**BT_1747 – Pyruvate-flavodoxin oxidoreductase in Bacteroides thetaiotaomicron [Q8A6X8]**

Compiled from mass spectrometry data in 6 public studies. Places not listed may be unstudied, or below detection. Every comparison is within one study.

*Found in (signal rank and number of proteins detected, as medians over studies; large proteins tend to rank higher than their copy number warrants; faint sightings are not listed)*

cultured cells: no. 72 of 1900 (4 studies, 9 to 180)
cultured cells (Bacteroides thetaiotaomicron with Agathobacter rectalis): no. 98 of 2000 (1 study)

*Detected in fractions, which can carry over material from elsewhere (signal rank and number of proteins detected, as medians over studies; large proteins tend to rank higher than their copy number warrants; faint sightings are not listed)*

cultured cells, membranes: no. 120 of 3200 (1 study)

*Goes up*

glucose-6-phosphate dehydrogenase (BT1221) deletion vs wild type, in outer membrane vesicles from cultures of Bacteroides thetaiotaomicron VPI-5482: 1.8-fold (n=5)